# Free amino acids in the kidney cortex of Dahl salt-sensitive rats

Free amino acids and related amines were measured by targeted LC-MS/MS in kidney cortex extracts from Dahl salt-sensitive rats, the most widely used inbred model of salt-sensitive hypertension. These animals are the non-transgenic littermates of a line engineered to overexpress fumarase, a TCA cycle enzyme implicated in salt-induced hypertension in this strain. Rats were 13 weeks old and came from a study in which animals were kept on a 0.4% NaCl diet or switched to 4% NaCl for a week; which diet these animals received is not specified.

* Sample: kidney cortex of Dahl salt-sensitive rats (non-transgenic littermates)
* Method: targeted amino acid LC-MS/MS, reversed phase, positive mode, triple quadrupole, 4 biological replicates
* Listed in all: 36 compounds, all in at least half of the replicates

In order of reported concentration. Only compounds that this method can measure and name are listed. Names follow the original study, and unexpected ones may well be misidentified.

* Taurine
* Glutamic acid
* Glycine
* Aspartic acid
* Serine
* Alanine
* Leucine
* Phosphoethanolamine
* Lysine
* Proline
* Threonine
* Cystine
* Valine
* Arginine
* Asparagine
* Glutamine
* Phenylalanine
* Tyrosine
* Methionine
* Isoleucine
* Ethanolamine
* Histidine
* Tryptophan
* Ornithine
* Hydroxyproline
* beta-Alanine
* Citrulline
* 1-Methylhistidine
* 3-Methylhistidine
* Hydroxylysine
* 4-Aminobutyric acid
* 2-Aminoadipic acid
* 2-Aminobutyric acid
* Cystathionine
* Sarcosine
* 3-Aminoisobutyric acid

Taurine, glutamate and glycine are the most abundant free amino acids, followed by aspartate, serine and alanine, a pattern typical of renal tissue.